== SUSD5 (Sushi domain containing 5), Chlorocebus sabaeus ==

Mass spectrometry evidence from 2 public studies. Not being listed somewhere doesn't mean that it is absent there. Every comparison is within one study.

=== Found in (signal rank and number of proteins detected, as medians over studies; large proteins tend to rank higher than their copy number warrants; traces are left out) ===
• Vero E6 cells — #2000 of 5100 (2 studies, 1700 to 2300)
• Vero E6 cells (Chlorocebus sabaeus with Severe acute respiratory syndrome coronavirus 2) — #2600 of 5200 (2 studies, 2400 to 2800)

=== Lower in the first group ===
• Vero E6 African green monkey kidney cells; SARS-CoV-2 infection (24 h) vs mock: 1.4× (n=3)